VDAC3 (Voltage-dependent anion-selective channel protein 3) in Equus caballus

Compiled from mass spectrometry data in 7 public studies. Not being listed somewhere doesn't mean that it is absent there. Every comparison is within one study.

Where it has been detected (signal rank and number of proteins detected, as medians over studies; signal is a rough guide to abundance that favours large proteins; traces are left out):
- right ventricle; no. 130 of 4600 (1 study)
- left atrium; no. 240 of 3100 (3 studies, 120 to 460)
- left ventricle; no. 310 of 3600 (2 studies, 130 to 490)
- right atrium; no. 380 of 3900 (2 studies, 150 to 610)
- dental pulp; no. 250 of 880 (1 study)
- common digital extensor tendon; no. 620 of 3800 (1 study)
- superficial digital flexor tendon; no. 710 of 4600 (1 study)
- myofibroblasts; no. 650 of 3200 (1 study)
- deep digital flexor tendon; no. 740 of 3900 (1 study)
- articular cartilage; no. 1100 of 3000 (1 study)